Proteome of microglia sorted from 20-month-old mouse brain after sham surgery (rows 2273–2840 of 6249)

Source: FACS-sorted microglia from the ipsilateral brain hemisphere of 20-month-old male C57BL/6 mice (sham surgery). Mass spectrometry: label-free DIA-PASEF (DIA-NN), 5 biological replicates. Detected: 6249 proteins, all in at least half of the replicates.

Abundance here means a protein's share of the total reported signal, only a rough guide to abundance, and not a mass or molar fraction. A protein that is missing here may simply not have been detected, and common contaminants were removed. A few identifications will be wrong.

gene	amount (ppm)	detected in
Bloc1s4	65	5/5
Washc1	65	5/5
Cep43	65	5/5
Hspa2	65	5/5
Gclm	65	5/5
Taf4	65	5/5
Bet1	65	5/5
Fnta	65	5/5
Fdx2	64	5/5
Dffa	64	5/5
Supt6h	64	5/5
Rpl32	64	5/5
Dtx3l	64	5/5
Ufd1	64	5/5
Znf512	64	5/5
Arhgef6	64	5/5
Nln	64	5/5
Cept1	64	5/5
Csnk2a2	64	5/5
Dpy19l1	64	5/5
Cx3cl1	64	5/5
Kif2a	64	5/5
Osbpl9	64	5/5
Cul5	64	5/5
Znf740	64	5/5
Vcpip1	64	5/5
Cstf2t	64	5/5
Celf1	64	5/5
Tsfm	64	5/5
Frmd4a	64	5/5
Dtymk	64	5/5
Ncald	64	5/5
Dock4	64	5/5
Iars2	64	5/5
Cope	64	5/5
Ylpm1	64	5/5
Tomm22	64	5/5
Nfkb1	64	5/5
Gal3st4	64	5/5
Eif2s3y	63	5/5
Eif3a	63	5/5
Bak1	63	5/5
Gpsm3	63	5/5
Taf9	63	5/5
Mccc1	63	5/5
Pcm1	63	5/5
Gcn1	63	5/5
Ktn1	63	5/5
Hmgn5	63	5/5
Nhlrc3	63	5/5
Foxk1	63	5/5
Wapl	63	5/5
Uba6	63	5/5
Fkbp8	62	5/5
Ap3s1	62	5/5
Scamp3	62	5/5
Ogfr	62	5/5
Gosr2	62	5/5
Atp6ap2	62	5/5
Stmn2	62	5/5
Cpt2	62	5/5
Vps36	62	5/5
Msi2	62	5/5
Bhlhe41	62	5/5
Tppp3	62	5/5
Atp8a1	62	5/5
Ublcp1	62	5/5
Exoc7	62	5/5
Rbm7	62	5/5
Casp6	62	5/5
Cd34	62	5/5
Ints12	62	5/5
Pmpcb	62	5/5
Prp4k	62	5/5
Hspbp1	62	5/5
Mrpl44	62	5/5
Lsm14a	62	5/5
Ppp1r8	62	5/5
Pip4k2b	62	5/5
Selenof	62	5/5
Tmx4	62	5/5
Mocs2	62	5/5
Arsg	62	5/5
Arhgef2	61	5/5
Usp39	61	5/5
Cdk13	61	5/5
Ube2h	61	5/5
Usp19	61	5/5
Hpf1	61	5/5
Arg1	61	5/5
Rheb	61	5/5
Gnpda2	61	5/5
Akap8l	61	5/5
Spata13	61	5/5
Ephx1	61	5/5
Tbc1d15	61	5/5
Nefl	61	5/5
Arl11	61	5/5
Exosc2	61	5/5
Slc25a13	61	5/5
Stx4	61	5/5
Akt1	61	5/5
Pygm	61	5/5
Rnf114	61	5/5
Exosc1	61	5/5
Mzt1	61	5/5
Otulinl	60	5/5
Tha1	60	5/5
Cpa4	60	5/5
Clpx	60	5/5
Atp2b1	60	5/5
Trappc12	60	5/5
Thtpa	60	5/5
Rbm5	60	5/5
Polr1c	60	5/5
Dock11	60	5/5
Acadsb	60	5/5
Ube2d1	60	5/5
Prxl2b	60	5/5
Aup1	60	5/5
Atrx	60	5/5
Rpl10	60	5/5
Ahnak	60	5/5
Pmpca	60	5/5
Imp4	60	5/5
Sh3gl1	60	5/5
Tk2	60	5/5
Uqcrh	60	5/5
Mettl3	59	5/5
Lrrfip1	59	5/5
Cep250	59	5/5
Grap	59	5/5
Mef2a	59	5/5
Gpalpp1	59	5/5
Rab8a	59	5/5
Acap2	59	5/5
Thumpd3	59	5/5
Zmat2	59	5/5
Nfic	59	5/5
Oard1	59	5/5
Agps	59	5/5
Gtf2a1	59	5/5
Pithd1	59	5/5
Cab39	59	5/5
Pex14	59	5/5
Spcs1	59	5/5
Zmynd8	59	5/5
Bax	59	5/5
Kpna1	59	5/5
Sh3bgrl	59	5/5
Dap	59	4/5
Sfxn5	59	5/5
Pafah1b2	59	5/5
Nhlrc2	59	5/5
Adsl	59	5/5
Faf2	58	5/5
Fam133b	58	4/5
Tnfaip8	58	5/5
Dcaf8	58	5/5
Ppp6r3	58	5/5
Tmbim6	58	5/5
Fmnl3	58	5/5
Zcchc8	58	5/5
Prkab1	58	5/5
Cux1	58	5/5
Srp14	58	5/5
Naglu	58	5/5
Ap3b1	58	5/5
Sar1a	58	5/5
Magt1	58	5/5
Rps6ka4	58	5/5
Ldah	58	5/5
Kctd12b	58	5/5
Trex1	58	5/5
Cast	58	5/5
Man1a2	58	5/5
Yme1l1	58	5/5
Stag1	58	5/5
Edil3	58	5/5
Chlsn	58	5/5
Ppm1a	58	5/5
Mga	58	5/5
Agk	58	5/5
Nek9	57	5/5
Mvp	57	5/5
Nt5c3a	57	5/5
Rab3gap2	57	5/5
Eif4g2	57	5/5
Rbm15	57	5/5
Ddrgk1	57	5/5
Bloc1s2	57	5/5
Polr1d	57	5/5
Slc25a22	57	5/5
Gak	57	5/5
Cdk5rap2	57	5/5
Slc9a9	57	5/5
Stt3b	57	5/5
Stam	57	5/5
Ppil2	57	5/5
Cars1	57	5/5
Lamb2	57	5/5
Vamp4	57	5/5
Gabarapl2	57	5/5
Rpl36a	57	5/5
Lrch1	57	5/5
Mfsd1	57	5/5
Cttnbp2nl	57	5/5
Ist1	57	5/5
Thoc5	57	5/5
Stx1b	57	5/5
Arb2a	57	5/5
Wdr82	56	5/5
Rpl37a	56	5/5
Nfatc2	56	5/5
Prkaa1	56	5/5
Cryzl2	56	5/5
Sncb	56	5/5
Hccs	56	5/5
Slc2a5	56	5/5
Nfatc1	56	5/5
Hars2	56	5/5
Ppm1f	56	5/5
Smarca4	56	5/5
Sfr1	56	5/5
Ada	56	5/5
Stn1	56	5/5
Ctbs	56	5/5
Atp6v1d	56	5/5
Ufl1	56	5/5
Gtf3c1	56	5/5
Saraf	56	5/5
Med30	56	5/5
Nrf1	56	5/5
Phf23	56	5/5
Chkb	56	5/5
Mapre2	56	5/5
Stim1	56	5/5
Synj2bp	55	5/5
Ndel1	55	4/5
Vps26b	55	5/5
Nfyb	55	5/5
Slc35b2	55	5/5
Zmpste24	55	5/5
Hsph1	55	5/5
Add3	55	5/5
Brd3	55	5/5
Wdr7	55	5/5
Ahctf1	55	5/5
Limd2	55	5/5
Polr2b	55	5/5
Pdxdc1	55	5/5
Ccdc6	55	5/5
S100a11	55	5/5
Mecr	55	5/5
Exosc10	55	5/5
Epsti1	55	5/5
Vps37b	55	5/5
Fli1	55	5/5
Ccdc124	55	5/5
Gtf3c4	55	5/5
Ppp4r3a	55	5/5
Rad50	55	5/5
Lgals1	55	5/5
Ptcd3	55	5/5
Eef1e1	55	5/5
Pdlim5	55	5/5
Rfc2	55	5/5
Stxbp5	55	5/5
Man1a1	55	5/5
Atad3a	54	5/5
Itpr2	54	5/5
Timm8b	54	5/5
Tbc1d17	54	5/5
Mad2l1	54	5/5
Sort1	54	5/5
Mix23	54	5/5
Csrp1	54	5/5
Cyb5r1	54	5/5
Uba3	54	5/5
Znf593	54	5/5
RtcA	54	5/5
Dock8	54	5/5
Npm3	54	5/5
Comtd1	54	5/5
Rer1	54	5/5
S100a6	54	5/5
Gtf2a2	54	5/5
Clic4	54	5/5
Nefm	54	5/5
Gpm6a	54	5/5
Hdhd5	54	5/5
Wdr64	54	3/5
Mettl26	54	5/5
Gapvd1	54	5/5
Afg3l2	54	5/5
Tmem30a	54	5/5
Ttll12	54	5/5
Syp	54	5/5
Serpini1	54	5/5
Cep135	54	5/5
Elf1	54	5/5
Pum1	53	5/5
Gbp7	53	5/5
Cant1	53	5/5
Hm13	53	5/5
Pin4	53	5/5
Zc3h11a	53	5/5
Krt19	53	5/5
Rnf220	53	5/5
Cops7b	53	5/5
Vps33a	53	5/5
Impdh2	53	5/5
Cc2d1b	53	5/5
Mcur1	53	5/5
Stam2	53	5/5
Cln5	53	5/5
Nelfe	53	5/5
Xrcc6	53	5/5
Xpnpep1	53	5/5
Irf2bp1	53	5/5
Chmp2a	53	5/5
H2ac21	53	5/5
Rab33b	53	5/5
Junb	53	5/5
Pitrm1	53	5/5
Abraxas2	53	5/5
Zfr	53	5/5
Gripap1	53	5/5
Gfus	53	5/5
Akap9	53	5/5
Acat2	53	5/5
Adam22	53	4/5
Tax1bp1	52	5/5
Trmt2a	52	5/5
Gid8	52	5/5
Rap1a	52	5/5
Strn	52	5/5
Icam1	52	5/5
Gosr1	52	5/5
Riox2	52	5/5
Ap3m1	52	5/5
Mrpl43	52	5/5
Nfrkb	52	5/5
Sel1l	52	5/5
Gbp2	52	5/5
Oxr1	52	5/5
Ndufa3	52	5/5
Pgm3	52	5/5
Hectd1	52	5/5
Hgs	52	5/5
Rbbp6	52	5/5
Ube2g2	52	5/5
Gigyf2	52	5/5
Sqstm1	52	5/5
Mob2	52	5/5
Ezr	52	5/5
Bcl7b	52	5/5
Phax	52	5/5
Rtf1	52	5/5
Adk	52	5/5
Ptprj	52	5/5
Ncor1	52	5/5
Ube2z	52	5/5
Tbrg4	52	4/5
Tbc1d13	52	5/5
Trappc9	52	5/5
Casp3	51	5/5
Dnm1l	51	5/5
Bmp2k	51	5/5
Epn1	51	5/5
Mertk	51	5/5
Fasn	51	5/5
Fmo5	51	5/5
Bod1l	51	5/5
Chmp2b	51	5/5
Tmem65	51	5/5
Cryab	51	5/5
Trim25	51	5/5
S100b	51	5/5
Ccdc43	51	5/5
Zyx	51	5/5
Fahd2a	51	5/5
Ncoa3	51	5/5
Rsrc1	51	5/5
Tgfbr1	51	5/5
Zc3h13	51	5/5
Dok3	51	5/5
Tle5	51	5/5
Cpox	51	5/5
Adnp	51	5/5
Rnf126	51	5/5
Tfeb	51	5/5
Ubxn4	51	5/5
Zc3hav1	50	5/5
Txlna	50	5/5
Arhgap30	50	5/5
Slc27a1	50	5/5
Ppm1b	50	5/5
Eif3m	50	5/5
Lamc1	50	5/5
Coro2a	50	5/5
Atp13a1	50	5/5
Lnpep	50	5/5
Rufy1	50	5/5
Mrps23	50	5/5
A430005L14Rik	50	5/5
Gda	50	5/5
Dhrs7b	50	5/5
Mlycd	50	5/5
Prex1	50	5/5
Isg15	50	5/5
Bzw2	50	5/5
Gmip	50	5/5
Etv6	50	5/5
Toe1	50	5/5
Acox1	50	5/5
Abcf1	50	5/5
Plcd1	50	5/5
Grsf1	50	5/5
Ifi211	50	5/5
Mier1	50	5/5
Ppp4r2	50	5/5
Flnb	50	5/5
Dip2b	50	5/5
Lipo3	50	5/5
Vipas39	50	5/5
Arhgap4	49	5/5
Ebna1bp2	49	5/5
Prkra	49	5/5
Ppp1r2	49	5/5
Madd	49	5/5
Utp3	49	5/5
Pik3cg	49	5/5
Arid1b	49	5/5
Usp25	49	5/5
Dock10	49	5/5
Ecpas	49	5/5
Rnf214	49	5/5
Dcun1d1	49	5/5
Naa10	49	5/5
Lrrc57	49	5/5
Map3k3	49	5/5
Gpkow	49	5/5
Mthfd2	49	5/5
Pogz	49	5/5
Mthfd1l	49	5/5
Ubash3b	49	5/5
Ikbkb	49	5/5
Pggt1b	49	5/5
Pacs1	48	5/5
Commd5	48	5/5
Terf2	48	5/5
Mrpl39	48	5/5
Sumf2	48	5/5
Tapbpl	48	5/5
Rhoc	48	5/5
Gart	48	5/5
Cfap20	48	5/5
Plod1	48	5/5
Tomm6	48	5/5
Cstf1	48	5/5
Mia3	48	5/5
Pgp	48	5/5
Armc10	48	5/5
Abr	48	5/5
Cnot3	48	5/5
Phka2	48	5/5
P2ry13	48	5/5
Jup	48	5/5
Myh10	48	5/5
Enpp4	48	5/5
Rprd2	48	5/5
Snrnp27	48	5/5
Hspa1a	48	5/5
Paox	48	5/5
Wdr18	48	5/5
Rabif	48	5/5
Ndufaf2	48	5/5
Rbpms	48	5/5
Tubg1	48	5/5
Bpnt2	48	5/5
Pbrm1	48	5/5
Mapk9	48	5/5
Cplx1	48	4/5
Vac14	48	5/5
Magi1	48	5/5
Gbf1	47	5/5
Elmo2	47	5/5
Cuedc2	47	5/5
Mgmt	47	5/5
Vps18	47	5/5
Crtc2	47	5/5
Mbd3	47	5/5
Arhgap12	47	5/5
Rmdn3	47	5/5
Myo1b	47	5/5
Slc12a2	47	5/5
Cdc42bpb	47	5/5
Cwf19l1	47	5/5
Nmnat1	47	5/5
Ripk1	47	5/5
Bcl2l1	47	5/5
Nudcd2	47	5/5
Gatad1	47	4/5
Btk	47	5/5
Mindy2	47	5/5
Fam91a1	47	5/5
Zfp384	47	5/5
Ap1m1	47	5/5
Abcc3	47	5/5
Pum2	47	5/5
Cic	47	5/5
Pds5b	47	5/5
Snapin	47	5/5
Nin	47	5/5
Q8WUR0	47	5/5
Nudt2	47	5/5
Smpdl3a	47	5/5
Cmtr1	47	5/5
Mboat7	47	5/5
Agpat3	47	5/5
Ccnk	47	5/5
Ptgr3	47	5/5
Pak1	47	5/5
Galc	47	5/5
Lemd3	47	5/5
Tlr2	47	5/5
Rasa3	47	5/5
Eefsec	47	5/5
Marcksl1	47	5/5
Prpf38b	46	5/5
Pitpnc1	46	5/5
Trim33	46	5/5
Tifab	46	5/5
Wdr26	46	5/5
Dnajb4	46	5/5
Cbr4	46	5/5
Acsl5	46	5/5
Ifngr1	46	5/5
Cntn1	46	5/5
Ermp1	46	5/5
Nacc1	46	5/5
Plrg1	46	5/5
Mpo	46	5/5
Otulin	46	5/5
Tuba8	46	4/5
Adrm1	46	5/5
Tmem106b	46	5/5
Zfhx3	46	5/5
Fdps	46	5/5
Ube3a	46	5/5
Gm49416	46	5/5
Mre11	46	5/5
Cad	46	5/5
Mrps28	46	5/5
Bag5	46	5/5
Zc3h18	46	5/5
Atxn2	46	5/5
Chd2	46	5/5
Ing3	46	5/5
Extl2	46	5/5
Rab24	46	5/5
Trappc2	46	5/5
Epb41l3	46	5/5
Trappc6b	45	5/5
Scrn3	45	5/5
Rbm27	45	5/5
Q9CRC3	45	5/5